Tryptophan metabolites in mouse portal vein serum after switching from chow to a semi-purified diet

Conventional C57BL/6J mice either stayed on standard chow or were switched to the semi-purified AIN-93G diet for one week. Portal vein serum was then analysed for nine tryptophan metabolites. Chow is made from unrefined, cereal-based ingredients. AIN-93G uses refined ingredients with cellulose as its fibre, which changes what reaches the gut bacteria that turn tryptophan into indoles.

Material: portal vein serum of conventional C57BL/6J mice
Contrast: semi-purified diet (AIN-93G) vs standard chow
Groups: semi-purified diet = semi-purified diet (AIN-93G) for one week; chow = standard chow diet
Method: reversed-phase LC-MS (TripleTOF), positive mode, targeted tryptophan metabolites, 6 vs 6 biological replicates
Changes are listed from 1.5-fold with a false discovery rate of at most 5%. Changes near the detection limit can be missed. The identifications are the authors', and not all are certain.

Of 9 compounds tested, none was higher and 3 lower in “semi-purified diet” than in “chow”.

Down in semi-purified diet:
compound	fold_change
Indole-3-propionic acid	47-fold
3-Indoleacrylic acid	2.9-fold
Indole-3-acetic acid	1.6-fold

The largest fall is in indole-3-propionic acid, and 3-indoleacrylic acid is also lower. Gut bacteria such as Clostridium sporogenes make indole-3-propionic acid from tryptophan by way of 3-indoleacrylic acid, so both steps of this bacterial route are reduced together. The two diets differ in many ingredients, so the change cannot be pinned to a single nutrient.